== Cnn1 (Calponin-1), Rattus norvegicus ==

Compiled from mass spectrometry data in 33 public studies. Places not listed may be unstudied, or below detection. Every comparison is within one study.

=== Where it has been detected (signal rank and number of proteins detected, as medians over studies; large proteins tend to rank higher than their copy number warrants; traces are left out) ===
* colon	rank 14 of 1800 (1 study)
* prostate	rank 110 of 3900 (1 study)
* submandibular gland	rank 310 of 4700 (1 study)
* primitive heart tube	rank 410 of 7100 (1 study)
* lung	rank 380 of 5100 (3 studies, 170 to 460)
* bone marrow mesenchymal stromal cells	rank 500 of 7300 (1 study)
* Sertoli cells	rank 450 of 4400 (1 study)
* ovary	rank 560 of 2400 (1 study)
* cardiomyocytes	rank 720 of 3500 (4 studies, 300 to 940)
* cardiomyocyte-neuron co-culture	rank 610 of 2500 (1 study)
* cardiac fibroblasts	rank 850 of 2800 (1 study)
* skeletal muscle	rank 970 of 3400 (1 study)
* spleen	rank 870 of 2600 (1 study)
* testis	rank 960 of 3000 (4 studies, 660 to 1500)
* neurointermediate lobe of pituitary	rank 1600 of 7400 (2 studies, 1500 to 1700)
* atrial cardiomyocytes	rank 1300 of 4400 (1 study)
* heart	rank 1400 of 4000 (5 studies, 710 to 3800)
* lateral septum	rank 1500 of 3800 (1 study)
* astrocytes	rank 1600 of 3700 (1 study)
* kidney	rank 2700 of 7300 (3 studies, 1800 to 3200)
* heart primordium	rank 2900 of 7200 (1 study)
* heart left ventricle	rank 2200 of 3900 (1 study)
* spinal cord	rank 3300 of 7100 (1 study)
* kidney tubules	rank 3200 of 5900 (1 study)
* right ventricle	rank 3300 of 5300 (1 study)

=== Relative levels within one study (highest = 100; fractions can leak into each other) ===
* lung 100, testis 37, spleen 29, kidney 7, down to brain 2
* lung 100, skeletal muscle 37, testis 24, kidney 5

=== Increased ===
* Tbx18 transduction vs GFP transduction, in neonatal rat ventricular myocytes in culture: 2.8-fold (n=5)

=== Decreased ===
* doxorubicin vs vehicle control, in primary cardiomyocytes isolated from female postnatal day 2 rat hearts: 4-fold (n=6)
* doxorubicin vs saline, in hearts of young Sprague-Dawley rats, males and females pooled: 1.6-fold (n=6)

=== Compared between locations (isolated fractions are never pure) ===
* kidney vs lung, in Rattus norvegicus: 12-fold lower (n=8, technical repeats)
* lung vs kidney, in Rattus norvegicus: 18-fold higher (n=4)
* leg muscle vs kidney, in Rattus norvegicus: 7.2-fold higher (n=4)
* testis vs liver, both fresh frozen, in Rattus norvegicus: quantified only in testis frozen (n=4)
* testis vs kidney, in Rattus norvegicus: 4.8-fold higher (n=4)